## MPDU1, Mannose-P-dolichol utilization defect 1 protein in Sus scrofa

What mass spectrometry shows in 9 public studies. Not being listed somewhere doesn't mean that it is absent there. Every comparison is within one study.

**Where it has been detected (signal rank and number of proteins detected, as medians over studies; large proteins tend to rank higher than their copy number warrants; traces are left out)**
  duodenum; no. 940 of 3500 (1 study)
  lung; no. 1800 of 6100 (1 study)
  liver; no. 1700 of 5600 (1 study)
  stomach pylorus; no. 1500 of 3000 (1 study)
  cecum; no. 1700 of 3500 (1 study)
  proximal colon; no. 1700 of 3500 (1 study)
  sperm; no. 1200 of 1700 (1 study)
  jejunum; no. 1700 of 3500 (1 study)
  caudate nucleus; no. 2400 of 5100 (1 study)
  pancreas; no. 2700 of 6000 (1 study)
  kidney; no. 2200 of 3300 (1 study)
  heart left ventricle; no. 2400 of 3500 (1 study)
  anterior pituitary cells; no. 4200 of 6400 (1 study)